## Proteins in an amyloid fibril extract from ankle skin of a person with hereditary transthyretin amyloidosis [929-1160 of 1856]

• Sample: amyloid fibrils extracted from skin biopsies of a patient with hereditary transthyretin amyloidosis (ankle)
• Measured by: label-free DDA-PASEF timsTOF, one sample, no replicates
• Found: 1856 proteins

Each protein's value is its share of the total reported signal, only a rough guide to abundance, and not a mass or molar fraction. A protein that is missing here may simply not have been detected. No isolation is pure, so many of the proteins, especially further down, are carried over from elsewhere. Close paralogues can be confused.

rank,gene,name,share (ppm)
929,NAXE,NAD(P)H-hydrate epimerase,57
930,ALDOC,Fructose-bisphosphate aldolase C,57
931,DDX3X,ATP-dependent RNA helicase DDX3X,57
932,PRKCB,Protein kinase C beta type,57
933,COX7C,"Cytochrome c oxidase subunit 7C, mitochondrial",57
934,RPL31,Large ribosomal subunit protein eL31,57
935,HSDL2,Hydroxysteroid dehydrogenase-like protein 2,57
936,PLSCR3,Phospholipid scramblase 3,57
937,VWF,von Willebrand factor,57
938,SELENOF,Selenoprotein F,57
939,ARPC3,Actin-related protein 2/3 complex subunit 3,57
940,KRT72,"Keratin, type II cytoskeletal 72",57
941,PLOD1,"Procollagen-lysine,2-oxoglutarate 5-dioxygenase 1",57
942,NRM,Nurim,57
943,EIF3CL,Eukaryotic translation initiation factor 3 subunit C-like protein,57
944,PEPD,Xaa-Pro dipeptidase,57
945,MT-ATP8,ATP synthase F(0) complex subunit 8,57
946,NAPA,Alpha-soluble NSF attachment protein,56
947,RCN1,Reticulocalbin-1,56
948,RPL8,Large ribosomal subunit protein uL2,56
949,CSNK2B,Casein kinase II subunit beta,56
950,CLU,Clusterin,56
951,PLA2G4E,Cytosolic phospholipase A2 epsilon,56
952,CRCT1,Cysteine-rich C-terminal protein 1,56
953,ARHGDIA,Rho GDP-dissociation inhibitor 1,56
954,YWHAG,14-3-3 protein gamma,55
955,CYFIP1,Cytoplasmic FMR1-interacting protein 1,55
956,BCKDHA,"2-oxoisovalerate dehydrogenase subunit alpha, mitochondrial",55
957,ECI1,"Enoyl-CoA delta isomerase 1, mitochondrial",55
958,ENTPD1,Ectonucleoside triphosphate diphosphohydrolase 1,55
959,NDUFB11,"NADH dehydrogenase [ubiquinone] 1 beta subcomplex subunit 11, mitochondrial",55
960,TIMM9,Mitochondrial import inner membrane translocase subunit Tim9,55
961,PFKP,"ATP-dependent 6-phosphofructokinase, platelet type",55
962,EEF1D,Elongation factor 1-delta,55
963,PIGR,Polymeric immunoglobulin receptor,54
964,PIGK,GPI-anchor transamidase,54
965,MT-CO1,Cytochrome c oxidase subunit 1,54
966,RPS24,Small ribosomal subunit protein eS24,54
967,FIS1,Mitochondrial fission 1 protein,54
968,PTPRD,Receptor-type tyrosine-protein phosphatase delta,54
969,SYNCRIP,Heterogeneous nuclear ribonucleoprotein Q,54
970,RTN4,Reticulon-4,54
971,TMEM45A,Transmembrane protein 45A,54
972,SLC44A2,Choline transporter-like protein 2,53
973,HACL1,2-hydroxyacyl-CoA lyase 1,53
974,PLBD2,Putative phospholipase B-like 2,53
975,MAN2B1,Lysosomal alpha-mannosidase,53
976,ALG9,"Alpha-1,2-mannosyltransferase ALG9",53
977,ALDH4A1,"Delta-1-pyrroline-5-carboxylate dehydrogenase, mitochondrial",53
978,SPRR1A,Cornifin-A,53
979,NDUFA4,Cytochrome c oxidase subunit NDUFA4,52
980,GALNT2,Polypeptide N-acetylgalactosaminyltransferase 2,52
981,METAP2,Methionine aminopeptidase 2,52
982,SERPINB4,Serpin B4,52
983,ERLEC1,Endoplasmic reticulum lectin 1,52
984,IFITM3,Interferon-induced transmembrane protein 3,52
985,F3,Tissue factor,52
986,VANGL1,Vang-like protein 1,52
987,RPL30,Large ribosomal subunit protein eL30,52
988,SCCPDH,Saccharopine dehydrogenase-like oxidoreductase,52
989,EIF3L,Eukaryotic translation initiation factor 3 subunit L,52
990,PSMC1,26S proteasome regulatory subunit 4,52
991,LCE1A,Late cornified envelope protein 1A,51
992,NDUFA4L2,NADH dehydrogenase [ubiquinone] 1 alpha subcomplex subunit 4-like 2,51
993,HEBP1,Heme-binding protein 1,51
994,SET,Protein SET,51
995,GRHPR,Glyoxylate reductase/hydroxypyruvate reductase,51
996,FDXR,"NADPH:adrenodoxin oxidoreductase, mitochondrial",51
997,KRTAP13-4,Keratin-associated protein 13-4,51
998,TRPM4,Transient receptor potential cation channel subfamily M member 4,51
999,PERP,p53 apoptosis effector related to PMP-22,51
1000,NEU2,Sialidase-2,51
1001,MAOA,Amine oxidase [flavin-containing] A,51
1002,RAB5B,Ras-related protein Rab-5B,50
1003,GALNT1,Polypeptide N-acetylgalactosaminyltransferase 1,50
1004,PCMT1,Protein-L-isoaspartate(D-aspartate) O-methyltransferase,50
1005,HK1,Hexokinase-1,50
1006,PPP1CC,Serine/threonine-protein phosphatase PP1-gamma catalytic subunit,50
1007,RMND1,Required for meiotic nuclear division protein 1 homolog,50
1008,SDC1,Syndecan-1,50
1009,ACOT9,"Acyl-coenzyme A thioesterase 9, mitochondrial",50
1010,RPL27,Large ribosomal subunit protein eL27,50
1011,SHMT2,"Serine hydroxymethyltransferase, mitochondrial",49
1012,STIM1,Stromal interaction molecule 1,49
1013,ALAD,Delta-aminolevulinic acid dehydratase,49
1014,FGA,Fibrinogen alpha chain,49
1015,SARS1,"Serine--tRNA ligase, cytoplasmic",49
1016,BLVRB,Flavin reductase (NADPH),49
1017,ALDH3A1,"Aldehyde dehydrogenase, dimeric NADP-preferring",49
1018,SIDT2,SID1 transmembrane family member 2,49
1019,DNPEP,Aspartyl aminopeptidase,49
1020,PPL,Periplakin,49
1021,HLA-DPB1,"HLA class II histocompatibility antigen, DP beta 1 chain",49
1022,TUBA3C,Tubulin alpha-3C chain,48
1023,SUMF2,Inactive C-alpha-formylglycine-generating enzyme 2,48
1024,CAV2,Caveolin-2,48
1025,NT5C2,Cytosolic purine 5'-nucleotidase,48
1026,RAB22A,Ras-related protein Rab-22A,48
1027,S100A6,Protein S100-A6,48
1028,IGHG4,Immunoglobulin heavy constant gamma 4,48
1029,AP1B1,AP-1 complex subunit beta-1,48
1030,RPS25,Small ribosomal subunit protein eS25,48
1031,SLC35F6,Solute carrier family 35 member F6,48
1032,CD151,CD151 antigen,48
1033,SCGB1D2,Secretoglobin family 1D member 2,47
1034,RAB6D,Ras-related protein Rab-6D,47
1035,UGT1A6,UDP-glucuronosyltransferase 1A6,47
1036,GDE1,Glycerophosphodiester phosphodiesterase 1,47
1037,CCT5,T-complex protein 1 subunit epsilon,47
1038,LCN2,Neutrophil gelatinase-associated lipocalin,47
1039,GSTM3,Glutathione S-transferase Mu 3,47
1040,NDUFB1,NADH dehydrogenase [ubiquinone] 1 beta subcomplex subunit 1,47
1041,DHRS4,Dehydrogenase/reductase SDR family member 4,47
1042,NDUFB4,NADH dehydrogenase [ubiquinone] 1 beta subcomplex subunit 4,47
1043,NDUFB7,NADH dehydrogenase [ubiquinone] 1 beta subcomplex subunit 7,47
1044,AGK,"Acylglycerol kinase, mitochondrial",47
1045,SEC62,Translocation protein SEC62,46
1046,ITIH3,Inter-alpha-trypsin inhibitor heavy chain H3,46
1047,PEF1,Peflin,46
1048,ANO1,Anoctamin-1,46
1049,PDLIM2,PDZ and LIM domain protein 2,46
1050,HLA-DQB1,"HLA class II histocompatibility antigen, DQ beta 1 chain",46
1051,MYL12B,Myosin regulatory light chain 12B,46
1052,SFRP2,Secreted frizzled-related protein 2,46
1053,CRABP2,Cellular retinoic acid-binding protein 2,46
1054,MIA3,Transport and Golgi organization protein 1 homolog,46
1055,PPP3R1,Calcineurin subunit B type 1,46
1056,VANGL2,Vang-like protein 2,46
1057,EPHB3,Ephrin type-B receptor 3,46
1058,NDUFS7,"NADH dehydrogenase [ubiquinone] iron-sulfur protein 7, mitochondrial",46
1059,ERBB2,Receptor tyrosine-protein kinase erbB-2,46
1060,CST3,Cystatin-C,45
1061,HM13,Signal peptide peptidase,45
1062,FAM162A,Protein FAM162A,45
1063,DUOXA1,Dual oxidase maturation factor 1,45
1064,SEC63,Translocation protein SEC63 homolog,45
1065,ITM2B,Integral membrane protein 2B,45
1066,TALDO1,Transaldolase,45
1067,HRG,Histidine-rich glycoprotein,45
1068,FN1,Fibronectin,45
1069,KRT83,"Keratin, type II cuticular Hb3",45
1070,MOXD1,DBH-like monooxygenase protein 1,45
1071,SUCLA2,"Succinate--CoA ligase [ADP-forming] subunit beta, mitochondrial",45
1072,IGSF3,Immunoglobulin superfamily member 3,45
1073,HMGCL,"Hydroxymethylglutaryl-CoA lyase, mitochondrial",45
1074,HNRNPL,Heterogeneous nuclear ribonucleoprotein L,44
1075,GGT6,Glutathione hydrolase 6,44
1076,DDB1,DNA damage-binding protein 1,44
1077,XRCC5,X-ray repair cross-complementing protein 5,44
1078,COL3A1,Collagen alpha-1(III) chain,44
1079,RAB5C,Ras-related protein Rab-5C,44
1080,ACAA2,"3-ketoacyl-CoA thiolase, mitochondrial",44
1081,PSMD1,26S proteasome non-ATPase regulatory subunit 1,44
1082,TOMM70,Mitochondrial import receptor subunit TOM70,44
1083,PSMD4,26S proteasome non-ATPase regulatory subunit 4,44
1084,YWHAH,14-3-3 protein eta,44
1085,COPA,Coatomer subunit alpha,44
1086,EPHA2,Ephrin type-A receptor 2,43
1087,RDH12,Retinol dehydrogenase 12,43
1088,IGHG3,Immunoglobulin heavy constant gamma 3,43
1089,RAB21,Ras-related protein Rab-21,43
1090,CFD,Complement factor D,43
1091,ACTN1,Alpha-actinin-1,43
1092,COX6B1,Cytochrome c oxidase subunit 6B1,43
1093,MGST1,Microsomal glutathione S-transferase 1,43
1094,ATP5PF,"ATP synthase peripheral stalk subunit F6, mitochondrial",43
1095,SURF4,Surfeit locus protein 4,42
1096,PRNP,Major prion protein,42
1097,AMY1A,Alpha-amylase 1,42
1098,OCIAD2,OCIA domain-containing protein 2,42
1099,TMEM205,Transmembrane protein 205,42
1100,KPNB1,Importin subunit beta-1,42
1101,AGA,N(4)-(beta-N-acetylglucosaminyl)-L-asparaginase,42
1102,MVP,Major vault protein,42
1103,ARF4,ADP-ribosylation factor 4,42
1104,ESYT1,Extended synaptotagmin-1,42
1105,IFI30,Gamma-interferon-inducible lysosomal thiol reductase,42
1106,MSMO1,Methylsterol monooxygenase 1,42
1107,TAF15,TATA-binding protein-associated factor 2N,42
1108,PLOD3,Multifunctional procollagen lysine hydroxylase and glycosyltransferase LH3,42
1109,NDUFA6,NADH dehydrogenase [ubiquinone] 1 alpha subcomplex subunit 6,41
1110,ALOX12,Polyunsaturated fatty acid lipoxygenase ALOX12,41
1111,TGM5,Protein-glutamine gamma-glutamyltransferase 5,41
1112,COX7A2L,"Cytochrome c oxidase subunit 7A2-like, mitochondrial",41
1113,SLC30A7,Zinc transporter 7,41
1114,KIF5B,Kinesin-1 heavy chain,41
1115,TPM4,Tropomyosin alpha-4 chain,41
1116,C4BPA,C4b-binding protein alpha chain,41
1117,ISOC2,Isochorismatase domain-containing protein 2,41
1118,GOLGA7,Golgin subfamily A member 7,41
1119,CRYZ,Quinone oxidoreductase,41
1120,CPT2,"Carnitine O-palmitoyltransferase 2, mitochondrial",41
1121,SEC11A,Signal peptidase complex catalytic subunit SEC11A,41
1122,LIN7C,Protein lin-7 homolog C,40
1123,SLIT3,Slit homolog 3 protein,40
1124,LAMTOR1,Ragulator complex protein LAMTOR1,40
1125,PGM2,Phosphopentomutase,40
1126,SLC3A2,Amino acid transporter heavy chain SLC3A2,40
1127,TMEM65,Transmembrane protein 65,40
1128,FSCN1,Fascin,40
1129,HIBCH,"3-hydroxyisobutyryl-CoA hydrolase, mitochondrial",40
1130,DDX6,Probable ATP-dependent RNA helicase DDX6,40
1131,TPBG,Trophoblast glycoprotein,40
1132,HLA-B,"HLA class I histocompatibility antigen, B alpha chain",40
1133,ASPRV1,Retroviral-like aspartic protease 1,40
1134,CES2,Cocaine esterase,40
1135,DDAH2,Putative hydrolase DDAH2,40
1136,MTDH,Protein LYRIC,40
1137,HPX,Hemopexin,40
1138,DPM1,Dolichol-phosphate mannosyltransferase subunit 1,40
1139,CDIPT,CDP-diacylglycerol--inositol 3-phosphatidyltransferase,40
1140,ARPC1A,Actin-related protein 2/3 complex subunit 1A,40
1141,DST,Dystonin,39
1142,YBX3,Y-box-binding protein 3,39
1143,UQCRH,"Cytochrome b-c1 complex subunit 6, mitochondrial",39
1144,AADAC,Arylacetamide deacetylase,39
1145,CHMP4C,Charged multivesicular body protein 4c,39
1146,HNRNPA3,Heterogeneous nuclear ribonucleoprotein A3,39
1147,CHMP3,Charged multivesicular body protein 3,39
1148,LTA4H,Leukotriene A-4 hydrolase,39
1149,KRT82,"Keratin, type II cuticular Hb2",39
1150,TRMT10C,tRNA methyltransferase 10 homolog C,39
1151,SERPINF2,Alpha-2-antiplasmin,39
1152,RPL34,Large ribosomal subunit protein eL34,39
1153,COMT,Catechol O-methyltransferase,39
1154,ATP6AP2,Renin receptor,39
1155,COX7B,"Cytochrome c oxidase subunit 7B, mitochondrial",39
1156,TMEM256,Transmembrane protein 256,39
1157,CHCHD2P9,"Putative coiled-coil-helix-coiled-coil-helix domain-containing protein CHCHD2P9, mitochondrial",39
1158,RP2,Protein XRP2,39
1159,TIMM44,Mitochondrial import inner membrane translocase subunit TIM44,38
1160,HLA-F,"HLA class I histocompatibility antigen, alpha chain F",38